# B0228.6 Uncharacterized protein B0228.6 in Caenorhabditis elegans

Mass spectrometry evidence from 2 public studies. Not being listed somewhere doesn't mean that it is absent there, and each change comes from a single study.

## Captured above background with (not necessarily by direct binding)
- SUTU-7::TurboID pull-down vs rab-3 promoter TurboID control pull-down, in streptavidin pull-downs from whole-worm lysates of Caenorhabditis elegans: quantified only in SUTU-7 TurboID (n=3)
- SUTU-7::TurboID pull-down vs SEC-61.B TurboID control, in streptavidin pull-downs of biotinylated proteins from whole L4/young adult Caenorhabditis elegans MP3 strain: quantified only in SUTU-7 bait (n=3)
- SUTU-7::TurboID pull-down in maco-1 mutant vs SEC-61.B TurboID control, in streptavidin pull-downs of biotinylated proteins from whole L4/young adult Caenorhabditis elegans MP3 strain: quantified only in SUTU-7 in maco-1 mutant (n=3)